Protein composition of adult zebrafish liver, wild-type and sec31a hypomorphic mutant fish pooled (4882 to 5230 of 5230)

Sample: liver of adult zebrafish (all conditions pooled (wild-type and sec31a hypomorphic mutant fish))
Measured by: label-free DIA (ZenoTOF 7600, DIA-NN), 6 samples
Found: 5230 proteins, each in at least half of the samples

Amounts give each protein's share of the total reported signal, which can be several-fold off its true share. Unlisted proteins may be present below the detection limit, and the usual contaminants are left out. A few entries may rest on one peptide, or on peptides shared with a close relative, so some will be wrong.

gene	protein_name	abundance (ppm)	seen_in
mxc/mxe	Interferon-induced GTP-binding protein MxC	5.9	4/6
ptpru	Receptor-type tyrosine-protein phosphatase U	5.9	5/6
nceh1b.2	Neutral cholesterol ester hydrolase 1	5.9	6/6
zc3h7a	Zinc finger CCCH domain-containing protein 7A	5.9	4/6
ankhd1	Ankyrin repeat and KH domain-containing 1	5.9	6/6
eepd1	Endonuclease/exonuclease/phosphatase family domain-containing protein 1	5.9	5/6
si:ch211-276i12.9	Si:ch211-276i12.9	5.9	5/6
ampd3a	AMP deaminase	5.9	4/6
rcc2	Protein RCC2 homolog	5.8	3/6
gla	Alpha-galactosidase	5.8	5/6
stx5a	Syntaxin-5	5.8	6/6
ank3a		5.8	3/6
smug1	Single-strand-selective monofunctional uracil-DNA glycosylase 1	5.8	6/6
si:dkey-182g1.3	Si:ch73-27e22.8	5.8	3/6
dmap1	DNA methyltransferase 1-associated protein 1	5.8	6/6
tsc1a	TSC complex subunit 1a isoform X3	5.8	6/6
neu3.5	exo-alpha-sialidase	5.7	6/6
mtx1		5.7	5/6
ncor1	Nuclear receptor co-repressor	5.7	6/6
PGI		5.7	5/6
hbbe1.3	Embryonic 1 beta-globin	5.7	4/6
septin9b	Septin 9b	5.7	5/6
iah1	Isoamyl acetate-hydrolyzing esterase 1 homolog	5.7	5/6
perp	p53 apoptosis effector related to PMP-22	5.6	4/6
soat1	O-acyltransferase	5.6	3/6
rhbdd1	Rhomboid-related protein 4 isoform X1	5.6	5/6
pkd2	Polycystin-2	5.6	6/6
col4a1	Collagen alpha-1(IV) chain	5.6	4/6
slc19a1	Reduced folate transporter	5.6	5/6
rtf2	Replication termination factor 2	5.6	5/6
flncb	Filamin C, gamma b (actin-binding protein 280)	5.6	4/6
cdc42ep5	CDC42 effector protein (Rho GTPase-binding) 5	5.6	6/6
rbsn	Rabenosyn-5	5.6	6/6
galcb	Galactocerebrosidase	5.6	5/6
casp9	Caspase-9	5.6	3/6
gnl1	Guanine nucleotide-binding protein-like 1	5.6	6/6
NFKBIA		5.6	5/6
sde2	Splicing regulator SDE2	5.6	6/6
plcd1b	Phosphoinositide phospholipase C	5.6	6/6
mrps18a	Large ribosomal subunit protein mL66	5.5	6/6
bloc1s5	Biogenesis of lysosome-related organelles complex 1 subunit 5	5.5	6/6
smurf2	E3 ubiquitin-protein ligase SMURF2	5.5	5/6
vps36	Vacuolar protein-sorting-associated protein 36	5.5	6/6
znf839	Zinc finger protein 839	5.5	6/6
nfic	Nuclear factor 1	5.5	6/6
casp3		5.5	3/6
chd9	Chromodomain helicase DNA-binding protein 9	5.5	6/6
timmdc1	Complex I assembly factor TIMMDC1, mitochondrial	5.5	5/6
arfgef2	ADP-ribosylation factor guanine nucleotide-exchange factor 2 (brefeldin A-inhibited)	5.5	6/6
col6a4a		5.4	5/6
LOC100000713		5.4	6/6
nelfcd	Negative elongation factor C/D	5.4	5/6
dpp6b	Dipeptidyl-peptidase 6	5.4	5/6
mt-nd2	NADH-ubiquinone oxidoreductase chain 2	5.4	4/6
tmem33	Transmembrane protein 33	5.4	3/6
gabarapb	GABA(A) receptor-associated protein b	5.4	6/6
mgat1a	Alpha-1,3-mannosyl-glycoprotein 2-beta-N-acetylglucosaminyltransferase	5.4	4/6
maco1b	Macoilin-2	5.4	6/6
samd4b		5.4	6/6
fhip1b	FHF complex subunit HOOK-interacting protein 1B	5.4	6/6
a2m2a	Alpha-2-macroglobulin-P isoform X1	5.4	5/6
hycc1	Hyccin	5.3	5/6
marcksl1a	MARCKS-related protein 1-A	5.3	5/6
tax1bp3	Tax1-binding protein 3	5.3	3/6
meak7	MTOR-associated protein MEAK7	5.3	4/6
abhd15b	Protein ABHD15	5.3	6/6
fhip2a	Family with sequence similarity 160 member B1	5.3	6/6
serpine1	Plasminogen activator inhibitor 1	5.3	4/6
rap2aa	small monomeric GTPase	5.3	6/6
rbm33a	RNA-binding motif protein 33a	5.3	5/6
yipf5	Protein YIPF5	5.3	6/6
jak1	Tyrosine-protein kinase JAK1	5.3	5/6
LOC100150651	Metal transporter	5.3	6/6
naa20	N-alpha-acetyltransferase 20	5.2	4/6
nipbla	Nipped-B-like protein A	5.2	6/6
ensab	Alpha-endosulfine	5.2	3/6
im:7160392	Uncharacterized protein LOC553299	5.2	4/6
ctss2.2	Cathepsin S, ortholog 2, tandem duplicate 2 isoform X1	5.2	4/6
wu:fa18f11	Uncharacterized protein C1orf198 homolog	5.2	4/6
si:ch73-40i7.5	Amyloid-beta A4 precursor protein-binding family A member 3	5.2	6/6
LOC100330084	Protein rapunzel-like	5.2	5/6
larp4ab	La-related protein 4 isoform X9	5.2	3/6
eif2ak2	non-specific serine/threonine protein kinase	5.2	6/6
nrcama	Neural cell adhesion molecule L1	5.1	6/6
etv6	Transcription factor ETV6	5.1	6/6
clcc1	Chloride channel CLIC-like protein 1	5.1	4/6
kat8	Histone acetyltransferase	5.1	5/6
cdc123	Translation initiation factor eIF2 assembly protein	5.1	4/6
si:ch211-191d15.2	Iron-sulfur cluster assembly enzyme ISCU	5.1	4/6
hip1rb	Huntingtin-interacting protein 1-related protein	5.1	3/6
ubap1	Ubiquitin-associated protein 1	5.1	3/6
ess2	Ess-2-splicing factor homolog	5.1	4/6
furin		5.1	6/6
carhsp1	Calcium-regulated heat-stable protein 1	5.1	3/6
LOC100332351		5.1	4/6
ppp2r5cb	Serine/threonine protein phosphatase 2A regulatory subunit	5.1	6/6
spast	Spastin	5	3/6
bnip2	BCL2/adenovirus E1B 19 kDa protein-interacting protein 2 isoform X3	5	6/6
acot9.1	Acyl-CoA thioesterase 9, tandem duplicate 1	5	3/6
st3gal7	Lactosylceramide alpha-2,3-sialyltransferase	5	4/6
plod3	procollagen-lysine 5-dioxygenase	5	4/6
zgc:162184	Uncharacterized protein LOC559822	5	5/6
timeless	Timeless circadian clock	5	5/6
tfe3b	Transcription factor E3b isoform X4	5	6/6
fxr2	Fragile X mental retardation syndrome-related protein 2	5	5/6
mark3b	MAP/microtubule affinity-regulating kinase 3	4.9	4/6
las1l	LAS1-like ribosome biogenesis factor	4.9	5/6
masp2	Mannan-binding lectin serine protease 2 precursor	4.9	6/6
pde12	2',5'-phosphodiesterase 12	4.9	4/6
smap2	Stromal membrane-associated protein 2 isoform X1	4.9	6/6
gltpd2a	Ceramide-1-phosphate transfer protein	4.9	6/6
mpv17	Mitochondrial inner membrane protein Mpv17	4.9	4/6
zyx	Zyxin	4.9	6/6
tspan31	Tetraspanin-31	4.9	3/6
ftr50	FinTRIM family, member 50	4.9	6/6
lamb1b	Laminin subunit beta-1b precursor	4.9	3/6
ppig	peptidylprolyl isomerase	4.9	3/6
zgc:175177		4.9	3/6
rdh12	NADP-retinol dehydrogenase	4.9	3/6
ap1ar	AP-1 complex-associated regulatory protein	4.8	4/6
si:ch211-183d21.1	Si:ch211-183d21.1	4.8	4/6
ranbp9	Ran-binding protein 9	4.8	6/6
gfod1	Glucose-fructose oxidoreductase domain-containing protein 1	4.8	6/6
tmem41b	Transmembrane protein 41B	4.8	6/6
brk1	Probable protein BRICK1	4.8	5/6
otub1a	Ubiquitin thioesterase	4.8	6/6
srsf4	Serine and arginine-rich-splicing factor 4	4.7	6/6
slc30a5	Proton-coupled zinc antiporter SLC30A5	4.7	6/6
alg9	Mannosyltransferase	4.7	6/6
LOC101883708		4.7	4/6
tbc1d13	TBC1 domain family member 13	4.7	6/6
poglut2	Protein O-glucosyltransferase 2	4.6	5/6
LOC100538255		4.6	3/6
ppil4	Peptidyl-prolyl cis-trans isomerase	4.6	3/6
plk4	Serine/threonine-protein kinase PLK4	4.6	3/6
gpa33		4.6	3/6
ncbp3	Nuclear cap-binding protein subunit 3	4.6	3/6
siae	Sialate O-acetylesterase precursor	4.5	3/6
rfc1	Replication factor C subunit 1	4.5	6/6
polr3h	DNA-directed RNA polymerase subunit	4.5	3/6
eef2a.1	Elongation factor 2a.1	4.4	6/6
smarcd3b	SWI/SNF-related matrix-associated actin-dependent regulator of chromatin subfamily D member 3b isoform X3	4.4	5/6
mt-cyb	Cytochrome b	4.4	5/6
mcm6	DNA replication licensing factor MCM6	4.4	5/6
parp9	Protein mono-ADP-ribosyltransferase PARP9	4.4	4/6
nufip2	FMR1-interacting protein NUFIP2	4.4	6/6
chd4a	Chromodomain-helicase-DNA-binding protein 4a isoform X2	4.4	6/6
cyld	Ubiquitin carboxyl-terminal hydrolase CYLD	4.4	6/6
wdr75	WD repeat-containing protein 75	4.3	6/6
nav2b	Neuron navigator 2 isoform X1	4.3	3/6
ctu1	Cytoplasmic tRNA 2-thiolation protein 1	4.3	5/6
atg4c	Cysteine protease	4.3	6/6
glrx2	Glutaredoxin-2, mitochondrial	4.3	4/6
tspan6	Tetraspanin	4.3	5/6
als2b	Alsin isoform X3	4.3	6/6
rpap1	RNA polymerase II-associated protein 1	4.3	5/6
rdh14a	Retinol dehydrogenase 14a	4.3	4/6
sfxn4	Sideroflexin-4	4.3	3/6
kdm3b	Lysine-specific demethylase	4.3	6/6
LOC101882351		4.2	5/6
mrpl39	Large ribosomal subunit protein mL39	4.2	3/6
gns		4.2	3/6
pafah1b1b		4.2	5/6
ccdc43	Coiled-coil domain-containing protein 43	4.2	4/6
casp3b	Caspase-3	4.2	4/6
ddx51	ATP-dependent RNA helicase DDX51	4.2	4/6
LOC110439158		4.2	5/6
tpm2		4.2	6/6
LOC103911589	Uncharacterized LOC103911589	4.2	6/6
si:rp71-1f1.6	arylamine N-acetyltransferase	4.2	6/6
plpp6	Polyisoprenoid diphosphate/phosphate phosphohydrolase PLPP6	4.2	6/6
usf1l	Upstream stimulatory factor 1	4.2	6/6
magi3a	Membrane-associated guanylate kinase, WW and PDZ domain-containing protein 3	4.1	4/6
abca1a	P-type phospholipid transporter	4.1	4/6
rab25b	Ras-related protein Rab-25	4.1	3/6
ubr3	E3 ubiquitin-protein ligase ubr3	4.1	4/6
trrap	Transformation/transcription domain-associated protein	4.1	4/6
LOC110440214		4.1	3/6
samd9l	Sterile alpha motif domain-containing protein 9-like	4.1	3/6
ifi44c2	Interferon induced protein 44c2	4.1	3/6
golga1	Golgin subfamily A member 1	4.1	4/6
cacnb3a	Voltage-dependent L-type calcium channel subunit beta-3	4.1	3/6
mcur1	Mitochondrial calcium uniporter regulator 1	4.1	5/6
nectin4b	Nectin cell adhesion molecule 4b	4	3/6
pigg	Si:ch73-49o8.1	4	3/6
ifitm1	IFITM1	4	3/6
atp1b2a	Sodium/potassium-transporting ATPase subunit beta	4	3/6
slc35a2	Solute carrier family 35 member 2	4	4/6
parla	Presenilin-associated rhomboid-like protein A, mitochondrial	4	6/6
akap7		3.9	4/6
bag5	BAG family molecular chaperone regulator 5	3.9	4/6
rasgrf2	Ras-specific guanine nucleotide-releasing factor 2	3.9	3/6
map4k4		3.9	4/6
amdhd2	N-acetylglucosamine-6-phosphate deacetylase	3.9	4/6
pias4a	E3 SUMO-protein ligase PIAS4-A	3.9	5/6
fsd1l	FSD1-like protein isoform X2	3.9	3/6
tns1b	Tensin-1 isoform X1	3.8	6/6
tox4b	TOX high mobility group box family member 4b	3.8	6/6
nfya	Nuclear transcription factor Y subunit	3.8	3/6
adam17a	A disintegrin and metalloproteinase domain 17a	3.8	5/6
mbnl3	Muscleblind-like protein 3 isoform X1	3.8	6/6
ghitm	Growth hormone-inducible transmembrane protein	3.8	4/6
mlst8	Target of rapamycin complex subunit lst8	3.8	3/6
exd3	Exonuclease 3'-5' domain-containing 3	3.8	5/6
fkbp5	peptidylprolyl isomerase	3.8	4/6
coq4	Ubiquinone biosynthesis protein COQ4 homolog, mitochondrial	3.8	4/6
gpn3	GPN-loop GTPase 3	3.8	4/6
cyp46a1.1	Cholesterol 24-hydroxylase	3.7	4/6
mon2	Protein MON2 homolog	3.7	5/6
dgat1		3.7	6/6
eif4g3b	Eukaryotic translation initiation factor 4 gamma 3 isoform X8	3.7	6/6
Q0P3X7	Synaptic plasticity regulator PANTS	3.7	3/6
pi4kb	Phosphatidylinositol 4-kinase beta	3.7	6/6
washc3	WASH complex subunit 3	3.6	3/6
yars2	Tyrosine--tRNA ligase	3.6	3/6
eps15l1b		3.6	6/6
zgc:171857	Zgc:171857 protein	3.6	3/6
si:dkey-34e4.1	Carboxyl-terminal PDZ ligand of neuronal nitric oxide synthase protein	3.6	5/6
nmt2	Glycylpeptide N-tetradecanoyltransferase 2	3.6	5/6
atg5	Autophagy protein 5	3.5	6/6
nr1h5	Nuclear receptor subfamily 1, group H, member 5 isoform X1	3.5	5/6
ubap2a	Ubiquitin-associated protein 2a isoform X5	3.5	6/6
ascc3	Activating signal cointegrator 1 complex subunit 3	3.5	4/6
pvrl2l	Nectin cell adhesion molecule 3	3.5	6/6
arfip1	Arfaptin-1 isoform X1	3.5	5/6
chm	Rab proteins geranylgeranyltransferase component A	3.5	6/6
tes	Testin	3.4	4/6
hmx3	Homeobox protein HMX3	3.4	3/6
mtss1la	MTSS I-BAR domain containing 2a isoform X1	3.4	6/6
pip5k1ab	Phosphatidylinositol 4-phosphate 5-kinase type-1 alpha isoform X1	3.4	6/6
gstcd	Glutathione S-transferase C-terminal domain-containing protein	3.4	4/6
ralab	small monomeric GTPase	3.4	3/6
si:ch211-197g15.9	Interferon-induced protein 44-like isoform X1	3.4	4/6
vps18	Vacuolar protein sorting-associated protein 18 homolog	3.3	6/6
lamc1	Laminin subunit gamma-1	3.3	4/6
znf830	Zinc finger protein 830	3.3	5/6
si:ch211-218c6.8	Apoptosis facilitator Bcl-2-like protein 14	3.3	4/6
pycard	Apoptosis-associated speck-like protein containing a CARD	3.3	5/6
get1	Guided entry of tail-anchored proteins factor 1	3.3	3/6
cop1	E3 ubiquitin-protein ligase COP1 isoform X1	3.3	6/6
NDRG3		3.2	6/6
pnpla4	Patatin-like phospholipase domain-containing protein 4	3.2	5/6
si:ch73-223f5.1	Golgin subfamily A member 6-like protein 2	3.2	4/6
LOC108179123		3.1	3/6
gig2d	Gig2-like protein DreD	3.1	3/6
slc25a37	Mitoferrin-1	3.1	4/6
cnsta	Consortin	3	3/6
slc12a9	Solute carrier family 12 member 9	3	4/6
pctp		3	5/6
cldn2	Claudin-2	3	3/6
xrcc4	DNA repair protein XRCC4	3	5/6
adgre5b.1	Adhesion G protein-coupled receptor E5 isoform X1	2.9	3/6
cfhl3	Complement factor H like 3 isoform X1	2.9	4/6
rnf170	E3 ubiquitin-protein ligase RNF170	2.9	6/6
kng1	Kininogen-1 isoform X1	2.9	3/6
gpalpp1	GPALPP motifs-containing protein 1	2.9	4/6
LOC101886383		2.9	6/6
igfals	Insulin-like growth factor-binding protein complex acid labile subunit	2.9	6/6
lsm14b	Zgc:55673 protein	2.9	4/6
eipr1	EARP-interacting protein homolog	2.8	6/6
gpsm1b	AGS3	2.8	3/6
armc10	Armadillo repeat-containing 10	2.8	3/6
nol8	Nucleolar protein 8	2.8	3/6
abcb11a	ATP-binding cassette, sub-family B (MDR/TAP), member 11a	2.8	3/6
elp4	Elongator complex protein 4	2.8	3/6
gid8b/gid8a	Glucose-induced degradation protein 8-B homolog	2.8	3/6
med11	Mediator of RNA polymerase II transcription subunit 11	2.8	5/6
si:dkey-222h21.2		2.8	5/6
med4	Mediator of RNA polymerase II transcription subunit 4	2.8	4/6
si:ch73-71c20.5	DUF4748 domain-containing protein	2.8	6/6
orai1a	Calcium release-activated calcium channel protein 1	2.8	5/6
pvalb1	Parvalbumin	2.7	3/6
rtca	RNA 3'-terminal phosphate cyclase	2.7	4/6
LOC572443		2.7	3/6
ampd2b	AMP deaminase	2.7	5/6
mcm3	DNA replication licensing factor MCM3	2.7	3/6
serpinf1	Pigment epithelium-derived factor precursor	2.6	5/6
si:dkey-127k13.1	Uncharacterized protein si:dkey-127k13.1	2.6	6/6
ifit8	Zgc:123282	2.6	3/6
cdk12	Cyclin-dependent kinase 12	2.6	5/6
phldb1b	Pleckstrin homology-like domain family B member 1 isoform X6	2.6	5/6
tsc2	Tuberin	2.6	6/6
LYRM7	Complex III assembly factor LYRM7	2.6	3/6
csnk1db/csnk1da	Casein kinase I isoform delta-B	2.5	3/6
dnajc21	DnaJ homolog subfamily C member 21	2.5	3/6
sphkap	A-kinase anchor protein SPHKAP	2.4	3/6
wdr89	WD repeat-containing protein 89	2.4	4/6
si:ch1073-291c23.2	Si:ch1073-291c23.2	2.4	4/6
nasp	Nuclear autoantigenic sperm protein isoform X1	2.4	6/6
LOC110438850	Poly [ADP-ribose] polymerase	2.4	3/6
snip1	Smad nuclear-interacting protein	2.4	6/6
nars2	asparagine--tRNA ligase	2.3	5/6
hmgn1a	Non-histone chromosomal protein HMG-14A-like	2.3	5/6
trim35-28	Tripartite motif containing 35-28	2.3	3/6
chia.4	Acidic mammalian chitinase	2.2	3/6
map4k5	Mitogen-activated protein kinase kinase kinase kinase	2.2	6/6
zfyve19	Abscission/NoCut checkpoint regulator	2.2	3/6
borcs7	BLOC-1-related complex subunit 7	2.2	3/6
nt5c2l1	5'-nucleotidase, cytosolic II,-like 1	2.2	5/6
iscub	Iron-sulfur cluster assembly enzyme b	2.2	4/6
dffa	DNAation factor subunit alpha	2.1	5/6
gemin5	Gem-associated protein 5 isoform X2	2.1	4/6
casp22		2.1	3/6
c2cd5	C2 domain-containing protein 5	2.1	4/6
trmt61a	tRNA (adenine(58)-N(1))-methyltransferase catalytic subunit TRMT61A	2.1	5/6
si:cabz01066312.1	Kinesin-like protein KIF21A	2	4/6
thg1l	tRNA(His) guanylyltransferase	2	5/6
smfn	Oligoribonuclease, mitochondrial	2	4/6
mthfr	Methylenetetrahydrofolate reductase (NADPH)	2	3/6
ccnyl1	Cyclin-Y-like protein 1	2	3/6
uri1	Protein phosphatase 1 regulatory subunit 19	2	3/6
ufsp2	Ufm1-specific protease 2	1.9	3/6
rab5b	RAB5B, member RAS oncogene family	1.9	3/6
adgrl1.1	Adhesion G protein-coupled receptor L1	1.9	4/6
polr1g	CD3e molecule, epsilon associated protein isoform 3	1.9	3/6
si:dkey-29f10.1	Protein C10	1.9	3/6
slc2a1b	Solute carrier family 2 member 1b	1.8	4/6
galnt8b.2	Polypeptide N-acetylgalactosaminyltransferase	1.8	3/6
tmem86b	lysoplasmalogenase	1.8	5/6
si:dkey-52p2.5	Si:dkey-52p2.5	1.8	3/6
psap	Prosaposin	1.8	3/6
gip	Gastric inhibitory polypeptide precursor	1.8	3/6
dars2	Aspartate--tRNA ligase, mitochondrial	1.7	3/6
usf2	Upstream stimulatory factor 2	1.7	6/6
Angptl2		1.7	5/6
cdc2		1.7	3/6
vps54	Vacuolar protein sorting-associated protein 54	1.7	3/6
ctcf	Transcriptional repressor CTCF	1.6	3/6
palld	Palladin	1.6	4/6
rif1	Telomere-associated protein RIF1 isoform X2	1.6	3/6
smg1	Serine/threonine-protein kinase SMG1	1.6	4/6
polr1f	DNA-directed RNA polymerase I subunit RPA43	1.6	6/6
gsk3b		1.6	3/6
card19	Caspase recruitment domain-containing protein 19	1.5	3/6
prrc2b	Protein PRRC2B isoform X8	1.5	5/6
bola3	BolA-like protein 3	1.4	3/6
im:7148473	Uncharacterized protein LOC767645	1.4	4/6
ppp1r21	Protein phosphatase 1 regulatory subunit 21	1.4	3/6
tdp1	Tyrosyl-DNA phosphodiesterase 1	1.4	5/6
col12a1b	Collagen alpha-1(XII) chain	1.3	5/6
ppp1r10	Serine/threonine-protein phosphatase 1 regulatory subunit 10	1.3	3/6
sec13	Protein SEC13 homolog	1.2	6/6
osbpl10b	Oxysterol-binding protein	1.1	4/6
smim12	Small integral membrane protein 12	1.1	3/6
eif2ak3	Eukaryotic translation initiation factor 2-alpha kinase 3	1	4/6
cwc25	CWC25 spliceosome-associated protein homolog	0.97	3/6
rigi	RNA helicase	0.96	3/6
pkn1a	protein kinase C	0.95	4/6
usf1	Upstream stimulatory factor 1	0.87	3/6